## At2g26370 (At2g26370) in Arabidopsis thaliana

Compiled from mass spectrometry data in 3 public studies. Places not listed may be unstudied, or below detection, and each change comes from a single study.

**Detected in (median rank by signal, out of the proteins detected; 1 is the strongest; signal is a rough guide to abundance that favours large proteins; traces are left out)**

* seedling	no. 3800 of 6100 (1 study)

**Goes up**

* Arabidopsis thaliana Col-0 plants | nitrogen starvation vs control with nitrogen | 2.1x (n=4)
* Arabidopsis thaliana plants | nitrogen starvation vs control with nitrogen, in atg5 knockout | 1.8x (n=4)
* Arabidopsis thaliana plants | nitrogen starvation vs control with nitrogen, in atg7 knockout | 1.9x (n=4)

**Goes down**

* roots of 11-day-old Arabidopsis thaliana seedlings | 10 mM KNO3 vs 1 mM KNO3, in nlp7 mutant | 3.9x (n=4)
* Arabidopsis thaliana plants | carbon starvation vs control with carbon, in atg8 nine-gene mutant | 1.5x (n=4)